Title: Xenopus tropicalis set, protein SET [Q6P858]

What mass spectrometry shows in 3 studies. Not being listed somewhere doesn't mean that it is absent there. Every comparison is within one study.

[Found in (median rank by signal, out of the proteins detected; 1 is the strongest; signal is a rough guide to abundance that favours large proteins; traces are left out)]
stratum corneum; #120 of 290 (1 study)
toe tip with claw; #400 of 2100 (1 study)
embryo; #390 of 1900 (1 study)
toe tip; #460 of 2300 (1 study)
back skin; #480 of 2100 (1 study)